Prdx1, Peroxiredoxin-1 in Rattus norvegicus

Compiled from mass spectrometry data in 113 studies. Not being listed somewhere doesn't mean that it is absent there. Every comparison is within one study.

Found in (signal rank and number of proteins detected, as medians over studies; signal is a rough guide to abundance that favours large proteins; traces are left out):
INS-1 832/13 cells  no. 21 of 3200 (1 study)
heart primordium  no. 36 of 7200 (1 study)
kidney  no. 32 of 4000 (6 studies, 24 to 44)
PC12 cells  no. 33 of 3600 (3 studies, 29 to 55)
NR8383 macrophages  no. 21 of 1300 (1 study)
testis  no. 32 of 3000 (4 studies, 15 to 35)
INS-1 cells  no. 43 of 5000 (1 study)
spleen  no. 34 of 2600 (1 study)
NR8383 cells  no. 25 of 1300 (1 study)
thymus  no. 43 of 3800 (1 study)
primitive heart tube  no. 60 of 7100 (1 study)
liver  no. 42 of 2800 (13 studies, middle half 28 to 63)
primary hepatocytes  no. 37 of 2200 (1 study)
lung  no. 58 of 5100 (3 studies, 51 to 67)
astrocytes  no. 48 of 2200 (2 studies, 24 to 72)
RCS cells  no. 66 of 3400 (1 study)
colon  no. 50 of 1800 (1 study)
ependymal cells  no. 41 of 1100 (1 study)
C6 cells  no. 41 of 1100 (2 studies, 31 to 51)
spinal cord  no. 96 of 5500 (4 studies, 24 to 140)
cardiac fibroblasts  no. 69 of 2800 (1 study)
ovary  no. 67 of 2400 (1 study)
oligodendrocyte precursor cells  no. 80 of 3400 (1 study)
cardiomyocytes  no. 88 of 3500 (4 studies, 77 to 190)
INS-1E cells  no. 81 of 2500 (1 study)
right atrium  no. 140 of 5700 (1 study)
cerebellar white matter  no. 130 of 4900 (1 study)
bronchoalveolar lavage fluid  no. 45 of 470 (1 study)
left atrium  no. 160 of 5600 (1 study)
cortical neurons  no. 150 of 4700 (1 study)
bone marrow mesenchymal stromal cells  no. 210 of 7300 (1 study)
left ventricle  no. 200 of 5400 (1 study)
cochlea  no. 120 of 2000 (1 study)
right ventricle  no. 160 of 3200 (2 studies, 140 to 190)
submandibular gland  no. 200 of 4700 (1 study)
skeletal muscle  no. 150 of 2600 (2 studies, 130 to 170)
medial amygdala  no. 200 of 4500 (1 study)
prostate  no. 190 of 3900 (1 study)
retina  no. 72 of 520 (2 studies, 35 to 110)
muscle  no. 120 of 1400 (1 study)
cultured neuronal cells  no. 260 of 6300 (1 study)
brain  no. 190 of 3300 (8 studies, middle half 110 to 250)
cerebellum molecular layer  no. 240 of 5100 (1 study)
hippocampus  no. 220 of 4200 (10 studies, middle half 180 to 280)
lateral septum  no. 230 of 3800 (1 study)
heart left ventricle  no. 210 of 3100 (4 studies, 160 to 470)
cardiomyocyte-neuron co-culture  no. 190 of 2500 (1 study)
nucleus accumbens  no. 320 of 5900 (2 studies, 240 to 400)
urine  no. 180 of 1900 (1 study)
neocortex  no. 240 of 3300 (1 study)
heart  no. 200 of 2100 (12 studies, middle half 170 to 220)
frontal cortex  no. 350 of 5800 (2 studies, 220 to 490)
heart ventricle  no. 240 of 2100 (1 study)
visual cortex  no. 230 of 1900 (1 study)
medial prefrontal cortex  no. 350 of 4500 (1 study)
spinal dorsal horn  no. 250 of 1700 (1 study)
atrial cardiomyocytes  no. 420 of 4400 (1 study)
blood  no. 250 of 1400 (1 study)
biotube graft  no. 280 of 1600 (1 study)
plantaris muscle  no. 240 of 1100 (1 study)
gastrocnemius muscle  no. 150 of 400 (1 study)
tibialis anterior muscle  no. 220 of 640 (1 study)
periodontal ligament  no. 130 of 190 (1 study)

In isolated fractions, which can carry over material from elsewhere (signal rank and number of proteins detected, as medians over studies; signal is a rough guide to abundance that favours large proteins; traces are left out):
juxtamedullary renal cortex, depleted of abundant proteins  no. 20 of 1500 (1 study)
NR8383 macrophages, culture medium  no. 13 of 540 (1 study)
NR8383 cells, culture medium  no. 12 of 450 (1 study)
outer renal cortex, depleted of abundant proteins  no. 23 of 1500 (1 study)
primary hepatocytes, culture medium  no. 26 of 720 (1 study)
C6 cells, culture medium  no. 30 of 630 (1 study)
cultured neuronal cells, culture medium  no. 71 of 2900 (1 study)
PC12 cells, culture medium  no. 80 of 1600 (2 studies, 59 to 100)
neonatal ventricular myocytes, culture medium  no. 57 of 620 (1 study)
cardiomyocytes, membranes and myofilaments  no. 110 of 1500 (1 study)
adrenal cortex, extracellular matrix  no. 45 of 170 (1 study)
spleen, extracellular matrix extract  no. 82 of 480 (1 study)
prefrontal cortex, non-synaptic mitochondria  no. 120 of 960 (1 study)
prefrontal cortex, synaptosol  no. 120 of 850 (1 study)
striatum, membranes  no. 250 of 2400 (1 study)
hippocampus, synaptoneurosomes  no. 360 of 3800 (1 study)
right ventricle, mitochondria  no. 310 of 2500 (1 study)
prefrontal cortex, cytosol  no. 230 of 1200 (2 studies)
frontal cortex, synaptosomes  no. 570 of 6700 (1 study)
liver, microsomes  no. 550 of 5400 (1 study)
cultured neurons, membranes  no. 410 of 2300 (1 study)
brain, synaptic vesicles  no. 540 of 3200 (1 study)

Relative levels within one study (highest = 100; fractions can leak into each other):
liver 100, kidney 49, spleen 36, testis 35, down to brain 16
kidney 100, testis 52, lung 37, skeletal muscle 26
liver 100, kidney 64, testis 49, brain 26

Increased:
liver of male Sprague-Dawley rats | pork protein diet vs casein diet | 1.5× (n=10)
rat PC12 cells (total cell lysate) | ATG5 knockout vs wild type | 1.6× (n=3)

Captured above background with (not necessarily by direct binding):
anti-AKAP2 immunoprecipitations from primary rat cardiac fibroblasts | AKAP2 immunoprecipitation vs control IgG | 4.9× (n=3)
anti-HA pull-downs from rat INS-1E cells | Tent5a wild-type pull-down vs uninduced control pull-down | quantified only in Tent5a WT (n=4)

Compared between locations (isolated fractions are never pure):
decellularized extracellular matrix from adult Sprague-Dawley rat adrenal cortex | outer fraction vs inner fraction | 1.6× higher (n=6)
Rattus norvegicus | brain vs liver | 3.6× lower (n=3)
Rattus norvegicus | kidney vs lung | 2.1× higher (n=8, technical repeats)
Rattus norvegicus | kidney vs liver | 1.6× lower (n=3)
Rattus norvegicus | liver vs brain | 6× higher (n=8, technical repeats)
Rattus norvegicus | lung vs kidney | 2.9× lower (n=4)
Rattus norvegicus | skeletal muscle vs liver, both fresh frozen | 3.2× lower (n=4)
Rattus norvegicus | leg muscle vs kidney | 3.5× lower (n=4)
Rattus norvegicus | testis vs liver, both fresh frozen | 2.2× lower (n=4)
Rattus norvegicus | testis vs kidney | 1.9× lower (n=4)
Rattus norvegicus | testis vs liver | 1.9× lower (n=3)